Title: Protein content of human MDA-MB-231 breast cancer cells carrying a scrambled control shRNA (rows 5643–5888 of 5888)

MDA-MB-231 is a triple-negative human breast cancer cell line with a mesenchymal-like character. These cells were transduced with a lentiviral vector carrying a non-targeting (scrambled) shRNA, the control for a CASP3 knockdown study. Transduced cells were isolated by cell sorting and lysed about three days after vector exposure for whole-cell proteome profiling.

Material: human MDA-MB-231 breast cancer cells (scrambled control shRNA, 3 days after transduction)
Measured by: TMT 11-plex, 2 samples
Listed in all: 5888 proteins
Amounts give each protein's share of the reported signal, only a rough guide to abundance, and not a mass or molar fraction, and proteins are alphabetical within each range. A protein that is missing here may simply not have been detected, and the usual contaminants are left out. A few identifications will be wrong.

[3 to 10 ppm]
Adhesion G protein-coupled receptor E2 (ADGRE2); Serine/threonine-protein phosphatase 6 regulatory ankyrin repeat subunit C (ANKRD52); Amyloid beta precursor like protein 1 (APLP1); Cell death regulator Aven (AVEN); Ubiquitin carboxyl-terminal hydrolase BAP1 (BAP1); B box and SPRY domain-containing protein (BSPRY); Caskin-2 (CASKIN2); Cadherin-3 (CDH3); Cell adhesion molecule CEACAM1 (CEACAM1); Mitochondrial intermembrane space import and assembly protein 40 (CHCHD4); Cyclin-dependent kinases regulatory subunit 2 (CKS2); Putative lipid scramblase CLPTM1 (CLPTM1); Calsyntenin-1 (CLSTN1); CCR4-NOT transcription complex subunit 9 (CNOT9); Cordon-bleu protein-like 1 (COBLL1); Cystatin-SA (CST2); Triacylglycerol hydrolase DDHD2 (DDHD2); Probable ATP-dependent RNA helicase DDX28 (DDX28).
Probable ATP-dependent RNA helicase DDX59 (DDX59); Rho GTPase-activating protein 7 (DLC1); Receptor-binding cancer antigen expressed on SiSo cells (EBAG9); Ectopic P granules protein 5 homolog (EPG5); FK506-binding protein-like (FKBPL); Polypeptide N-acetylgalactosaminyltransferase 6 (GALNT6); Neutral alpha-glucosidase C (GANC); Ganglioside-induced differentiation-associated protein 2 (GDAP2); GRB10-interacting GYF protein 1 (GIGYF1); Glycosyltransferase 8 domain-containing protein 1 (GLT8D1); G protein pathway suppressor 2 (GPS2); G-protein-signaling modulator 1 (GPSM1); General transcription factor IIH subunit 2 (GTF2H2); General transcription factor IIH subunit 4 (GTF2H4); Histone deacetylase 9 (HDAC9); Homeobox protein Hox-A5 (HOXA5); 3-keto-steroid reductase/17-beta-hydroxysteroid dehydrogenase 7 (HSD17B7); Interferon-induced protein with tetratricopeptide repeats 2 (IFIT2).
IQ motif and SEC7 domain-containing protein 1 (IQSEC1); Interferon-stimulated gene 20 kDa protein (ISG20); Inositol-trisphosphate 3-kinase C (ITPKC); Lysosomal acid lipase/cholesteryl ester hydrolase (LIPA); Lysophospholipid acyltransferase LPCAT4 (LPCAT4); Leucine-rich repeat and calponin homology domain-containing protein 1 (LRCH1); Leucine-rich repeat-containing protein 45 (LRRC45); Myc-associated zinc finger protein (MAZ); Midasin (MDN1); Metallothionein-1B (MT1B); Mitochondrial amidoxime-reducing component 1 (MTARC1); Methenyltetrahydrofolate synthase domain-containing protein (MTHFSD); Phosphatidylinositol-3,5-bisphosphate 3-phosphatase MTMR2 (MTMR2); Peptide chain release factor 1, mitochondrial (MTRF1); Mucin-5B (MUC5B); Myb-related protein B (MYBL2); Nucleus accumbens-associated protein 2 (NACC2); Probable N-acetyltransferase 14 (NAT14).
Neuron navigator 1 (NAV1); Nuclear receptor coactivator 6 (NCOA6); Numb-like protein (NUMBL); Poly(rC)-binding protein 3 (PCBP3); Protocadherin-1 (PCDH1); Peroxisomal ATPase PEX6 (PEX6); PHD and RING finger domain-containing protein 1 (PHRF1); Pleckstrin homology domain-containing family F member 1 (PLEKHF1); Mismatch repair endonuclease PMS2 (PMS2); DNA-directed RNA polymerase I subunit RPA12 (POLR1H); DNA-directed RNA polymerase III subunit RPC4 (POLR3D); DNA-directed RNA polymerase III subunit RPC7 (POLR3G); Protein O-mannose kinase (POMK); Serine/threonine-protein kinase D2 (PRKD2); Pre-mRNA-splicing factor 18 (PRPF18); PX domain-containing protein kinase-like protein (PXK); Ras-related protein Rab-2B (RAB2B); Ras-related protein Rab-6C (RAB6C).
RNA-binding protein 45 (RBM45); Calcipressin-3 (RCAN3); E3 ubiquitin-protein ligase RNF25 (RNF25); Ribonuclease P protein subunit p40 (RPP40); SAM and SH3 domain-containing protein 1 (SASH1); Stearoyl-CoA desaturase (SCD); Syntenin-2 (SDCBP2); Serologically defined colon cancer antigen 8 (SDCCAG8); SEC14-like protein 1 (SEC14L1); Selenoprotein S (SELENOS); Histone-lysine N-methyltransferase SETDB1 (SETDB1); Probable helicase senataxin (SETX); SH2B adapter protein 3 (SH2B3); Nucleotide exchange factor SIL1 (SIL1); Tyrosine-protein phosphatase non-receptor type substrate 1 (SIRPA); NAD-dependent protein deacylase sirtuin-6 (SIRT6); Adenosine 3'-phospho 5'-phosphosulfate transporter 1 (SLC35B2); Sorting nexin-18 (SNX18).
Protein phosphatase Slingshot homolog 1 (SSH1); Stromal interaction molecule 2 (STIM2); Syntaxin-binding protein 4 (STXBP4); Sulfotransferase 2B1 (SULT2B1); Nesprin-1 (SYNE1); TBC1 domain family member 9B (TBC1D9B); Transducin-like enhancer protein 1 (TLE1); TLE family member 5 (TLE5); Proton-transporting V-type ATPase complex assembly regulator TMEM9 (TMEM9); Tropomodulin-2 (TMOD2); Tumor necrosis factor receptor superfamily member 10B (TNFRSF10B); Taperin (TPRN); Tripartite motif-containing protein 3 (TRIM3); Tripartite motif-containing protein 44 (TRIM44); Zinc finger transcription factor Trps1 (TRPS1); tRNA-splicing endonuclease subunit Sen54 (TSEN54); Vesicle transport through interaction with t-SNAREs homolog 1A (VTI1A); WD repeat domain-containing protein 83 (WDR83).
YEATS domain-containing protein 2 (YEATS2); mRNA decay activator protein ZFP36L2 (ZFP36L2); Zinc finger protein with KRAB and SCAN domains 8 (ZKSCAN8); Zinc finger protein 592 (ZNF592); Zinc finger protein 768 (ZNF768); E3 ubiquitin-protein ligase ZNRF2 (ZNRF2); Zinc finger and SCAN domain-containing protein 26 (ZSCAN26).

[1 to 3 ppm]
4-aminobutyrate aminotransferase, mitochondrial (ABAT); Peroxisomal acyl-coenzyme A oxidase 3 (ACOX3); Adhesion G-protein coupled receptor F1 (ADGRF1); 1-acyl-sn-glycerol-3-phosphate acyltransferase epsilon (AGPAT5); Transcription factor Gibbin (AHDC1); Serine/threonine-protein phosphatase 6 regulatory ankyrin repeat subunit B (ANKRD44); Rho guanine nucleotide exchange factor 11 (ARHGEF11); Armadillo repeat-containing protein 10 (ARMC10); Aryl hydrocarbon receptor nuclear translocator (ARNT); Atlastin-1 (ATL1); B-cell CLL/lymphoma 7 protein family member B (BCL7B); RecQ-like DNA helicase BLM (BLM); Serine/threonine-protein kinase B-raf (BRAF); Bromodomain-containing protein 2 (BRD2); UPF0547 protein C16orf87 (C16orf87); Phospholipid transfer protein C2CD2L (C2CD2L); UPF0489 protein C5orf22 (C5orf22); UPF0461 protein C5orf24 (C5orf24); Calmodulin-regulated spectrin-associated protein 3 (CAMSAP3); Cyclin-D1-binding protein 1 (CCNDBP1); Centromere protein K (CENPK); Centrosomal protein of 85 kDa (CEP85); Chromodomain-helicase-DNA-binding protein 2 (CHD2).
Rab proteins geranylgeranyltransferase component A 1 (CHM); Chloride channel CLIC-like protein 1 (CLCC1); Polyribonucleotide 5'-hydroxyl-kinase Clp1 (CLP1); Protein cordon-bleu (COBL); Ubiquinone biosynthesis protein COQ9, mitochondrial (COQ9); Rootletin (CROCC); C-X-C chemokine receptor type 6 (CXCR6); DNA methyltransferase 1-associated protein 1 (DMAP1); Zinc finger protein DPF3 (DPF3); 2-(3-amino-3-carboxypropyl)histidine synthase subunit 1 (DPH1); Segment polarity protein dishevelled homolog DVL-3 (DVL3); eIF-2-alpha kinase GCN2 (EIF2AK4); Bis(5'-adenosyl)-triphosphatase ENPP4 (ENPP4); Endosome-associated-trafficking regulator 1 (ENTR1); Protein FAM118B (FAM118B); Protein FAM204A (FAM204A); Protein FAM98C (FAM98C); Hepatocyte nuclear factor 3-beta (FOXA2); FERM domain-containing protein 4A (FRMD4A); Glyceraldehyde-3-phosphate dehydrogenase, testis-specific (GAPDHS); GAS2-like protein 1 (GAS2L1); Genetic suppressor element 1 (GSE1); HEAT repeat-containing protein 5B (HEATR5B).
E3 ubiquitin-protein ligase HERC2 (HERC2); Iron-sulfur cluster co-chaperone protein HscB (HSCB); DNA-binding protein inhibitor ID-1 (ID1); Kallikrein-5 (KLK5); Kinetochore-associated protein 1 (KNTC1); Leukocyte receptor cluster member 9 (LENG9); Galectin-7 (LGALS7); LIX1-like protein (LIX1L); LysM and putative peptidoglycan-binding domain-containing protein 3 (LYSMD3); Transcription factor MafK (MAFK); Melanoma-associated antigen C1 (MAGEC1); Mediator of RNA polymerase II transcription subunit 12 (MED12); Mediator of RNA polymerase II transcription subunit 26 (MED26); GATOR2 complex protein MIOS (MIOS); MLX-interacting protein (MLXIP); Protein MMP24OS (MMP24OS); Matrilysin (MMP7); Alpha-N-acetylglucosaminidase (NAGLU); Arginine-hydroxylase NDUFAF5, mitochondrial (NDUFAF5); Nucleolar protein 3 (NOL3); Protein NPAT (NPAT); Outer dense fiber protein 2 (ODF2); Oxysterol-binding protein 2 (OSBP2).
Oxysterol-binding protein-related protein 1 (OSBPL1A); OTU domain-containing protein 5 (OTUD5); Pantothenate kinase 2, mitochondrial (PANK2); PHD finger protein 21A (PHF21A); E3 SUMO-protein ligase PIAS3 (PIAS3); DNA polymerase alpha subunit B (POLA2); DNA polymerase delta subunit 4 (POLD4); DNA-directed RNA polymerase III subunit RPC5 (POLR3E); Peptidyl-prolyl cis-trans isomerase A-like 4H (PPIAL4H); 5'-AMP-activated protein kinase subunit gamma-2 (PRKAG2); Prostasin (PRSS8); Phosphoribosyltransferase domain-containing protein 1 (PRTFDC1); Ras-related protein Rab-24 (RAB24); Ras-related protein Rab-3A (RAB3A); Ras-related C3 botulinum toxin substrate 3 (RAC3); DNA repair protein RAD51 homolog 1 (RAD51); RNA-binding protein 4B (RBM4B); RNA 3'-terminal phosphate cyclase-like protein (RCL1); RELT-like protein 1 (RELL1); RAB7A-interacting MON1-CCZ1 complex subunit 1 (RIMOC1); RNA polymerase II-associated protein 1 (RPAP1); SAC3 domain-containing protein 1 (SAC3D1); Seizure 6-like protein 2 (SEZ6L2).
Sideroflexin-4 (SFXN4); SH2B adapter protein 1 (SH2B1); Sp110 nuclear body protein (SP110); Protein spire homolog 1 (SPIRE1); StAR-related lipid transfer protein 7, mitochondrial (STARD7); Signal transducer and activator of transcription 5A (STAT5A); Small ubiquitin-related modifier 4 (SUMO4); Synaptopodin (SYNPO); Synaptotagmin-like protein 1 (SYTL1); Transcription factor 12 (TCF12); Testis-expressed protein 30 (TEX30); Mitochondrial import inner membrane translocase subunit Tim23B (TIMM23B); Zinc finger protein RFP (TRIM27); E3 ubiquitin-protein ligase TRIM65 (TRIM65); tRNA-splicing endonuclease subunit Sen15 (TSEN15); Tetratricopeptide repeat protein 13 (TTC13); Gamma-tubulin complex component 6 (TUBGCP6); Ubiquitin-like modifier-activating enzyme 7 (UBA7); NEDD8-conjugating enzyme UBE2F (UBE2F); E3 ubiquitin-protein ligase UHRF2 (UHRF2); VPS35 endosomal protein-sorting factor-like (VPS35L); WD repeat-containing protein 20 (WDR20); WD repeat-containing protein 41 (WDR41).
WD repeat-containing protein 76 (WDR76); X antigen family member 1 (XAGE1A).

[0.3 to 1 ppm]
Actin-related protein 6 (ACTR6); ADP-ribosylation factor-like protein 6-interacting protein 6 (ARL6IP6); Potassium-transporting ATPase alpha chain 1 (ATP4A); Coiled-coil domain-containing protein 28A (CCDC28A); Segment polarity protein dishevelled homolog DVL-1 (DVL1); La-related protein 1B (LARP1B); Histidine protein methyltransferase 1 homolog (METTL18); Methionine-R-sulfoxide reductase B3 (MSRB3); NHS-like protein 1 (NHSL1); Pleckstrin homology domain-containing family A member 3 (PLEKHA3); Putative beta-actin-like protein 3 (POTEKP); Rho-related GTP-binding protein RhoB (RHOB); Sodium-coupled neutral amino acid symporter 2 (SLC38A2); Transmembrane protein 106B (TMEM106B).